Human plasma lipids 4 hours after a control fat meal compared with fasting baseline

In a crossover feeding study, healthy volunteers ate a meal made with a control blend of corn, safflower, sunflower and olive oils. Plasma drawn 4 hours later is compared with plasma drawn before the meal. Lipids were measured by reversed-phase LC and QTOF mass spectrometry in positive ion mode.

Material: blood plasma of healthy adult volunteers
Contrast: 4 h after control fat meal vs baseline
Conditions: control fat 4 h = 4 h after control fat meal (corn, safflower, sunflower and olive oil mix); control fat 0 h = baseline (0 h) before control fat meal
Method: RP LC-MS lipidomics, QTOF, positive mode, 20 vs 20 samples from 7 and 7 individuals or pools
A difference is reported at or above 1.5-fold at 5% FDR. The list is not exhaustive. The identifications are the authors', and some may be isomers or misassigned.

Of 267 compounds compared, 26 were higher and 1 lower in “control fat 4 h” than in “control fat 0 h”.

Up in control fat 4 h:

| molecule | factor | consistent replicates |
| --- | --- | --- |
| TG 42:2 | 150× | 20/20 |
| TG 48:5 | 52× | 20/20 |
| TG 42:3 | 25× | 20/20 |
| TG 42:1 | 23× | 20/20 |
| TG 46:4 | 21× | 20/20 |
| TG 40:1 | 20× | 20/20 |
| TG 48:4 | 19× | 20/20 |
| TG 44:2 | 17× | 20/20 |
| TG 59:3 | 9.7× | 19/20 |
| TG 46:2 | 9× | 20/20 |
| TG 46:3 | 8.1× | 20/20 |
| TG 50:6 | 7.5× | 20/20 |
| TG 44:1 | 7.1× | 20/20 |
| TG 48:3 | 6.7× | 20/20 |
| TG 60:3 | 6.1× | 20/20 |
| TG 40:0 | 5.8× | 20/20 |
| TG 58:3 | 5.5× | 20/20 |
| TG 46:1 | 5.3× | 20/20 |
| TG 42:0 | 3.3× | 20/20 |
| TG 56:2 | 3× | 20/20 |
| TG 60:2 | 2.8× | 20/20 |
| TG 44:0 | 2.8× | 20/20 |
| TG 56:1 | 2.8× | 20/20 |
| TG 54:5 | 2.3× | 20/20 |
| TG 54:4 | 2.1× | 20/20 |
| TG 59:2 | 2× | 19/20 |

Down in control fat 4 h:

| compound | factor | consistent replicates |
| --- | --- | --- |
| LPC 20:4 | 1.5× | 20/20 |

The rise is carried almost entirely by triglycerides, especially short and medium-chain species such as TG 42:2 and TG 40:1, which also increase after the borage oil version of the meal. LPC 20:4 falls. The 20 samples per group are repeat test days from 7 volunteers, not 20 independent individuals.